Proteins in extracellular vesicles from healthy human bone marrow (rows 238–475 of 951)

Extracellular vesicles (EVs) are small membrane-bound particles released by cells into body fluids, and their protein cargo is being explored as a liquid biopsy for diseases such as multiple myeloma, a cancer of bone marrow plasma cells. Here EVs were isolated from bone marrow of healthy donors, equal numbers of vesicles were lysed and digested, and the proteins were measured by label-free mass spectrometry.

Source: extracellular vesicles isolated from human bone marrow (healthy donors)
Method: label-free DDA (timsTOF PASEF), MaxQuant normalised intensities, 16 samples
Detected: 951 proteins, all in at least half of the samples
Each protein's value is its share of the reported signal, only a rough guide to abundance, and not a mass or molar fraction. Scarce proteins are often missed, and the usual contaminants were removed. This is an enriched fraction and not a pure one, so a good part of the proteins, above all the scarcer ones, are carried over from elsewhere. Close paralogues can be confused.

rank,gene,protein_name,abundance (%),known_location
238,BASP1,Brain acid soluble protein 1,0.047,cell membrane and cell projection
239,MYH14,Myosin-14,0.047,
240,AHSG,Alpha-2-HS-glycoprotein,0.046,secreted
241,LDHA,L-lactate dehydrogenase A chain,0.045,cytoplasm
242,UGGT1,UDP-glucose:glycoprotein glucosyltransferase 1,0.045,endoplasmic reticulum
243,TMED10,Transmembrane emp24 domain-containing protein 10,0.045,endoplasmic reticulum and Golgi
244,PROS1,Vitamin K-dependent protein S,0.043,secreted
245,M6PR,Cation-dependent mannose-6-phosphate receptor,0.043,lysosome
246,CS,"Citrate synthase, mitochondrial",0.042,mitochondrion
247,RAB11B/RAB11A,Ras-related protein Rab-11B,0.042,recycling endosome membrane and cytoplasmic vesicle
248,ARHGDIB,Rho GDP-dissociation inhibitor 2,0.042,cytoplasm and cytosol
249,AGTRAP,Type-1 angiotensin II receptor-associated protein,0.042,endoplasmic reticulum and Golgi
250,IGLV3-10,Immunoglobulin lambda variable 3-10,0.041,secreted and cell membrane
251,IGLV7-46,Immunoglobulin lambda variable 7-46,0.041,secreted and cell membrane
252,HBG2,Hemoglobin subunit gamma-2,0.041,
253,SPN,Leukosialin,0.041,membrane and cell projection
254,HADHA,"Trifunctional enzyme subunit alpha, mitochondrial",0.041,mitochondrion
255,PLG,Plasminogen,0.04,secreted
256,YWHAG,14-3-3 protein gamma,0.04,cytoplasm and cytosol
257,LDHB,L-lactate dehydrogenase B chain,0.04,cytoplasm and mitochondrion
258,RSU1,Ras suppressor protein 1,0.04,
259,SERPINB1,Leukocyte elastase inhibitor,0.039,secreted and cytoplasm
260,C4BPB,C4b-binding protein beta chain,0.039,secreted
261,HADH,"Hydroxyacyl-coenzyme A dehydrogenase, mitochondrial",0.039,mitochondrion
262,FLOT2,Flotillin-2,0.038,cell membrane and membrane
263,ANXA5,Annexin A5,0.038,
264,GP1BA,Platelet glycoprotein Ib alpha chain,0.038,membrane
265,COX5A,"Cytochrome c oxidase subunit 5A, mitochondrial",0.037,mitochondrion
266,RHCE,Blood group Rh(CE) polypeptide,0.037,membrane
267,TUFM,"Elongation factor Tu, mitochondrial",0.037,mitochondrion
268,SH3BGRL3,SH3 domain-binding glutamic acid-rich-like protein 3,0.037,cytoplasm and cytosol
269,CORO1A,Coronin-1A,0.037,cytoplasm and cytoskeleton
270,CD44,CD44 antigen,0.037,cell membrane and cell projection
271,COX6C,Cytochrome c oxidase subunit 6C,0.036,mitochondrion
272,CDC42,Cell division control protein 42 homolog,0.036,cell membrane and cytoplasm
273,ME2,"NAD-dependent malic enzyme, mitochondrial",0.036,mitochondrion
274,PRG2,Bone marrow proteoglycan,0.036,secreted and cytoplasmic vesicle
275,RAP2B,Ras-related protein Rap-2b,0.036,recycling endosome membrane
276,COX6B1,Cytochrome c oxidase subunit 6B1,0.035,mitochondrion
277,STX7,Syntaxin-7,0.035,early endosome membrane
278,MMRN1,Multimerin-1,0.035,secreted
279,ATP5PD,"ATP synthase peripheral stalk subunit d, mitochondrial",0.035,mitochondrion
280,RAB7A,Ras-related protein Rab-7a,0.035,cytoplasmic vesicle and phagosome membrane
281,PRKCSH,Glucosidase 2 subunit beta,0.034,endoplasmic reticulum
282,ILK,Scaffold protein ILK,0.034,cell junction and focal adhesion
283,MDH1,"Malate dehydrogenase, cytoplasmic",0.033,cytoplasm and cytosol
284,SYK,Tyrosine-protein kinase SYK,0.033,cell membrane and cytoplasm
285,CAPZB,F-actin-capping protein subunit beta,0.033,cytoplasm and cytoskeleton
286,TUBA1C,Tubulin alpha-1C chain,0.033,cytoplasm and cytoskeleton
287,SLC3A2,Amino acid transporter heavy chain SLC3A2,0.033,apical cell membrane and cell membrane
288,CAPZA2,F-actin-capping protein subunit alpha-2,0.033,
289,COMT,Catechol O-methyltransferase,0.033,cytoplasm and cell membrane
290,PRDX6,Peroxiredoxin-6,0.033,cytoplasm and lysosome
291,DYNC1H1,Cytoplasmic dynein 1 heavy chain 1,0.032,cytoplasm and cytoskeleton
292,PECAM1,Platelet endothelial cell adhesion molecule,0.032,cell membrane and membrane raft
293,FCGR3A,Low affinity immunoglobulin gamma Fc region receptor III-A,0.032,cell membrane and secreted
294,ADAM10,Disintegrin and metalloproteinase domain-containing protein 10,0.032,cell membrane and Golgi
295,APOB,Apolipoprotein B-100,0.032,cytoplasm and secreted
296,ARL6IP5,PRA1 family protein 3,0.032,endoplasmic reticulum and cell membrane
297,ATL3,Atlastin-3,0.031,endoplasmic reticulum
298,ANXA3,Annexin A3,0.031,
299,TMSB10,Thymosin beta-10,0.031,cytoplasm and cytoskeleton
300,C1QBP,"Complement component 1 Q subcomponent-binding protein, mitochondrial",0.031,mitochondrion and nucleus
301,PHB2,Prohibitin-2,0.031,mitochondrion and cytoplasm
302,PPBP,Platelet basic protein,0.031,secreted
303,PDCD6IP,Programmed cell death 6-interacting protein,0.03,cytoplasm and cytosol
304,ANXA11,Annexin A11,0.03,cytoplasm and melanosome
305,MIF,Macrophage migration inhibitory factor,0.03,secreted and cytoplasm
306,SSR4,Translocon-associated protein subunit delta,0.03,endoplasmic reticulum
307,TPM2,Tropomyosin beta chain,0.03,cytoplasm and cytoskeleton
308,IGLV3-21,Immunoglobulin lambda variable 3-21,0.03,secreted and cell membrane
309,BCAP31,B-cell receptor-associated protein 31,0.03,endoplasmic reticulum
310,ALPL,"Alkaline phosphatase, tissue-nonspecific isozyme",0.03,cell membrane and extracellular vesicle membrane
311,IGHV3-38,Probable non-functional immunoglobulin heavy variable 3-38,0.03,secreted and cell membrane
312,TMEM109,Voltage-gated monoatomic cation channel TMEM109,0.03,nucleus and endoplasmic reticulum
313,SDCBP,Syntenin-1,0.03,cell junction and focal adhesion
314,H2AC6/H2AC25/H2AC4/…,Histone H2A type 1-C,0.03,nucleus and chromosome
315,HSPA9,"Stress-70 protein, mitochondrial",0.029,mitochondrion and nucleus
316,PIGR,Polymeric immunoglobulin receptor,0.029,cell membrane and secreted
317,ARPC1B,Actin-related protein 2/3 complex subunit 1B,0.029,cytoplasm and cytoskeleton
318,ARHGAP18,Rho GTPase-activating protein 18,0.029,cytoplasm
319,BANF1,Barrier-to-autointegration factor,0.029,nucleus and chromosome
320,SLC25A11,Mitochondrial 2-oxoglutarate/malate carrier protein,0.029,mitochondrion
321,ATP1B3,Sodium/potassium-transporting ATPase subunit beta-3,0.029,apical cell membrane and basolateral cell membrane
322,SPTBN1,"Spectrin beta chain, non-erythrocytic 1",0.029,cytoplasm and cytoskeleton
323,TMED9,Transmembrane emp24 domain-containing protein 9,0.029,endoplasmic reticulum and Golgi
324,PHB1,Prohibitin 1,0.029,mitochondrion and nucleus
325,NUCB1,Nucleobindin-1,0.028,Golgi and cytoplasm
326,EZR,Ezrin,0.028,apical cell membrane and cell projection
327,ATP2A2,Sarcoplasmic/endoplasmic reticulum calcium ATPase 2,0.028,endoplasmic reticulum and sarcoplasmic reticulum membrane
328,HSPA1B/HSPA1A,Heat shock 70 kDa protein 1B,0.028,cytoplasm and cytoskeleton
329,MAOA,Amine oxidase [flavin-containing] A,0.028,mitochondrion
330,TXNDC5,Thioredoxin domain-containing protein 5,0.028,endoplasmic reticulum
331,IGHV4-28,Immunoglobulin heavy variable 4-28,0.028,secreted and cell membrane
332,CYBA,Cytochrome b-245 light chain,0.028,cell membrane
333,IGHV3-9,Immunoglobulin heavy variable 3-9,0.028,secreted and cell membrane
334,CRKL,Crk-like protein,0.028,
335,MLEC,Malectin,0.028,endoplasmic reticulum
336,GNG5,Guanine nucleotide-binding protein G(I)/G(S)/G(O) subunit gamma-5,0.027,cell membrane
337,H3-7,Histone H3-7,0.027,nucleus and chromosome
338,SERPINC1,Antithrombin-III,0.027,secreted and extracellular space
339,MYCT1,Myc target protein 1,0.027,nucleus
340,DDOST,Dolichyl-diphosphooligosaccharide--protein glycosyltransferase 48 kDa subunit,0.027,endoplasmic reticulum
341,RPL7,Large ribosomal subunit protein uL30,0.026,cytoplasm
342,APMAP,Adipocyte plasma membrane-associated protein,0.026,membrane
343,IGLV1-51,Immunoglobulin lambda variable 1-51,0.026,secreted and cell membrane
344,FABP4,"Fatty acid-binding protein, adipocyte",0.026,cytoplasm and nucleus
345,SLC25A6/SLC25A4,ADP/ATP translocase 3,0.026,mitochondrion and membrane
346,CISD2,CDGSH iron-sulfur domain-containing protein 2,0.026,endoplasmic reticulum and mitochondrion
347,SNAP23,Synaptosomal-associated protein 23,0.026,cell membrane and synapse
348,IGHV3-64D,Immunoglobulin heavy variable 3-64D,0.026,secreted and cell membrane
349,FOLR2,Folate receptor beta,0.026,cell membrane and secreted
350,LBP,Lipopolysaccharide-binding protein,0.025,secreted and cytoplasmic granule membrane
351,CALM3/CALM2/CALM1,Calmodulin-3,0.025,cytoplasm and cytoskeleton
352,PGD,"6-phosphogluconate dehydrogenase, decarboxylating",0.025,cytoplasm
353,PGRMC2,Membrane-associated progesterone receptor component 2,0.025,membrane and nucleus
354,RAB5C,Ras-related protein Rab-5C,0.025,cell membrane and early endosome membrane
355,UQCRC1,"Cytochrome b-c1 complex subunit 1, mitochondrial",0.025,mitochondrion
356,ANXA7,Annexin A7,0.025,
357,MTDH,Protein LYRIC,0.025,endoplasmic reticulum and nucleus
358,ARHGDIA,Rho GDP-dissociation inhibitor 1,0.025,cytoplasm
359,EMILIN1,EMILIN-1,0.024,secreted and extracellular space
360,MGST3,"Glutathione S-transferase 3, mitochondrial",0.024,mitochondrion
361,IGKV1-5,Immunoglobulin kappa variable 1-5,0.024,secreted and cell membrane
362,GPX1,Glutathione peroxidase 1,0.024,cytoplasm and mitochondrion
363,MPIG6B,Megakaryocyte and platelet inhibitory receptor G6b,0.024,endoplasmic reticulum and Golgi
364,IGKV2D-29/IGKV2-29/IGKV2D-26,Immunoglobulin kappa variable 2D-29,0.024,secreted and cell membrane
365,C1QB,Complement C1q subcomponent subunit B,0.024,secreted and cell surface
366,LAMP1,Lysosome-associated membrane glycoprotein 1,0.024,lysosome and endosome membrane
367,F5,Coagulation factor V,0.023,secreted
368,RAB14,Ras-related protein Rab-14,0.023,recycling endosome and early endosome membrane
369,TXN,Thioredoxin,0.023,nucleus and cytoplasm
370,IGHV6-1,Immunoglobulin heavy variable 6-1,0.023,secreted and cell membrane
371,HABP2,Factor VII-activating protease,0.023,secreted
372,CAP1,Adenylyl cyclase-associated protein 1,0.023,cell membrane
373,SOD1,Superoxide dismutase [Cu-Zn],0.023,cytoplasm and nucleus
374,VAT1,Synaptic vesicle membrane protein VAT-1 homolog,0.023,cytoplasm and mitochondrion
375,TPI1,Triosephosphate isomerase,0.023,cytoplasm
376,KNG1,Kininogen-1,0.023,secreted and extracellular space
377,CD47,Leukocyte surface antigen CD47,0.023,cell membrane
378,ELANE,Neutrophil elastase,0.022,cytoplasmic vesicle and phagosome
379,JUP,Junction plakoglobin,0.022,cell junction and adherens junction
380,IGKV1-16,Immunoglobulin kappa variable 1-16,0.022,secreted and cell membrane
381,ACADVL,"Very long-chain specific acyl-CoA dehydrogenase, mitochondrial",0.022,mitochondrion
382,IGKV1-17,Immunoglobulin kappa variable 1-17,0.022,secreted and cell membrane
383,CCT3,T-complex protein 1 subunit gamma,0.021,cytoplasm
384,ICAM3,Intercellular adhesion molecule 3,0.021,membrane
385,PDIA4,Protein disulfide-isomerase A4,0.021,endoplasmic reticulum and melanosome
386,CFH,Complement factor H,0.021,secreted
387,APOC3,Apolipoprotein C-III,0.021,secreted
388,A1BG,Alpha-1B-glycoprotein,0.021,secreted
389,GNAS,Guanine nucleotide-binding protein G(s) subunit alpha isoforms short,0.021,cell membrane
390,IGHV3-49,Immunoglobulin heavy variable 3-49,0.021,secreted and cell membrane
391,FCGBP,IgGFc-binding protein,0.02,secreted
392,SERPINA3,Alpha-1-antichymotrypsin,0.02,secreted
393,SCAMP2,Secretory carrier-associated membrane protein 2,0.02,Golgi and recycling endosome membrane
394,RAC1/RAC3,Ras-related C3 botulinum toxin substrate 1,0.02,cell membrane and melanosome
395,ITIH2,Inter-alpha-trypsin inhibitor heavy chain H2,0.02,secreted
396,IGHV1-3,Immunoglobulin heavy variable 1-3,0.02,secreted and cell membrane
397,PGAM1,Phosphoglycerate mutase 1,0.02,
398,ESYT1,Extended synaptotagmin-1,0.02,endoplasmic reticulum and cell membrane
399,HSPE1,"10 kDa heat shock protein, mitochondrial",0.02,mitochondrion
400,GLUD1,"Glutamate dehydrogenase 1, mitochondrial",0.02,mitochondrion and endoplasmic reticulum
401,YWHAH,14-3-3 protein eta,0.02,
402,PCBP2/PCBP3,Poly(rC)-binding protein 2,0.02,nucleus and cytoplasm
403,FCGRT,IgG receptor FcRn large subunit p51,0.02,cell membrane and endosome membrane
404,PSMA6,Proteasome subunit alpha type-6,0.02,cytoplasm and nucleus
405,COL6A1,Collagen alpha-1(VI) chain,0.02,secreted and extracellular space
406,HNRNPA2B1,Heterogeneous nuclear ribonucleoproteins A2/B1,0.02,nucleus and nucleoplasm
407,CYB5B,Cytochrome b5 type B,0.02,mitochondrion
408,ZYX,Zyxin,0.019,cytoplasm and cytoskeleton
409,F13A1,Coagulation factor XIII A chain,0.019,cytoplasm and secreted
410,CA2,Carbonic anhydrase 2,0.019,cytoplasm and cell membrane
411,APCS,Serum amyloid P-component,0.019,secreted
412,ATRN,Attractin,0.019,cell membrane and secreted
413,ACAA2,"3-ketoacyl-CoA thiolase, mitochondrial",0.019,mitochondrion
414,COX4I1,"Cytochrome c oxidase subunit 4 isoform 1, mitochondrial",0.018,mitochondrion
415,IGLV2-11,Immunoglobulin lambda variable 2-11,0.018,secreted and cell membrane
416,PNP,Purine nucleoside phosphorylase,0.018,cytoplasm
417,GSTK1,Glutathione S-transferase kappa 1,0.018,peroxisome
418,IGHV3-72,Immunoglobulin heavy variable 3-72,0.018,secreted and cell membrane
419,MTPN,Myotrophin,0.018,cytoplasm and nucleus
420,TAGLN2,Transgelin-2,0.018,
421,TBXAS1,Thromboxane-A synthase,0.018,endoplasmic reticulum
422,GNA13,Guanine nucleotide-binding protein subunit alpha-13,0.018,cell membrane and melanosome
423,NME2/NME1,Nucleoside diphosphate kinase B,0.018,cytoplasm and cell projection
424,IGHV3-23,Immunoglobulin heavy variable 3-23,0.018,secreted and cell membrane
425,OLFM4,Olfactomedin-4,0.018,secreted and extracellular space
426,NDUFS1,"NADH-ubiquinone oxidoreductase 75 kDa subunit, mitochondrial",0.018,mitochondrion
427,KLKB1,Plasma kallikrein,0.018,secreted
428,CTSB,Cathepsin B,0.018,lysosome and melanosome
429,SLC25A3,Solute carrier family 25 member 3,0.017,mitochondrion
430,HSD17B10,3-hydroxyacyl-CoA dehydrogenase type-2,0.017,mitochondrion
431,PSMB3,Proteasome subunit beta type-3,0.017,cytoplasm and nucleus
432,NOMO2/NOMO3/NOMO1,BOS complex subunit NOMO2,0.017,endoplasmic reticulum
433,NAP1L1,Nucleosome assembly protein 1-like 1,0.017,nucleus and melanosome
434,MYH10,Myosin-10,0.017,cell projection and lamellipodium
435,RAB10,Ras-related protein Rab-10,0.016,cytoplasmic vesicle membrane and Golgi
436,SERPINH1,Serpin H1,0.016,endoplasmic reticulum
437,IGLV2-18,Immunoglobulin lambda variable 2-18,0.016,secreted and cell membrane
438,ATP2B4,Plasma membrane calcium-transporting ATPase 4,0.016,cell membrane and cell projection
439,DHRS7,Dehydrogenase/reductase SDR family member 7,0.016,endoplasmic reticulum
440,IGHV3-21,Immunoglobulin heavy variable 3-21,0.016,secreted and cell membrane
441,HADHB,"Trifunctional enzyme subunit beta, mitochondrial",0.016,mitochondrion and endoplasmic reticulum
442,PSAP,Prosaposin,0.016,lysosome and secreted
443,RHOG,Rho-related GTP-binding protein RhoG,0.016,cell membrane
444,ATP5PB,"ATP synthase peripheral stalk subunit b, mitochondrial",0.016,mitochondrion
445,PCBP1,Poly(rC)-binding protein 1,0.016,nucleus and cytoplasm
446,CD38,ADP-ribosyl cyclase/cyclic ADP-ribose hydrolase 1,0.016,cell surface and membrane
447,C9,Complement component C9,0.016,secreted and target cell membrane
448,GNAI3,Guanine nucleotide-binding protein G(i) subunit alpha-3,0.016,cytoplasm and cell membrane
449,PARVB,Beta-parvin,0.016,cell junction and focal adhesion
450,GYPC,Glycophorin-C,0.016,cell membrane
451,NIPSNAP3A,Protein NipSnap homolog 3A,0.016,cytoplasm and cytosol
452,SLC44A1,Choline transporter-like protein 1,0.016,cell membrane and mitochondrion
453,TKT,Transketolase,0.016,
454,AGT,Angiotensinogen,0.015,secreted
455,PDCD6,Programmed cell death protein 6,0.015,endoplasmic reticulum and cytoplasmic vesicle
456,SEPTIN2,Septin-2,0.015,cytoplasm and cytoskeleton
457,IGHV1-46,Immunoglobulin heavy variable 1-46,0.015,secreted and cell membrane
458,HSD17B4,Peroxisomal multifunctional enzyme type 2,0.015,peroxisome
459,SOD2,"Superoxide dismutase [Mn], mitochondrial",0.015,mitochondrion
460,SLC25A5,ADP/ATP translocase 2,0.015,mitochondrion and membrane
461,IGKV1-13/IGKV1D-13,Immunoglobulin kappa variable 1-13,0.015,secreted and cell membrane
462,PRTN3,Myeloblastin,0.015,cytoplasmic granule and secreted
463,CLTA,Clathrin light chain A,0.015,cytoplasmic vesicle membrane and membrane
464,RPSA,Small ribosomal subunit protein uS2,0.015,cell membrane and cytoplasm
465,MYDGF,Myeloid-derived growth factor,0.015,secreted and endoplasmic reticulum
466,SLC1A5,Neutral amino acid transporter B(0),0.015,cell membrane and melanosome
467,COX5B,"Cytochrome c oxidase subunit 5B, mitochondrial",0.014,mitochondrion
468,DLST,"Dihydrolipoyllysine-residue succinyltransferase component of 2-oxoglutarate dehydrogenase complex, mitochondrial",0.014,mitochondrion and nucleus
469,SLC7A1,High affinity cationic amino acid transporter 1,0.014,cell membrane
470,ERLIN2,Erlin-2,0.014,endoplasmic reticulum
471,LYN,Tyrosine-protein kinase Lyn,0.014,cell membrane and nucleus
472,IGLV2-8,Immunoglobulin lambda variable 2-8,0.014,secreted and cell membrane
473,RAB8B,Ras-related protein Rab-8B,0.014,cell membrane and cytoplasmic vesicle
474,F11R,Junctional adhesion molecule A,0.014,cell junction and tight junction
475,VDAC2,Non-selective voltage-gated ion channel VDAC2,0.014,mitochondrion and membrane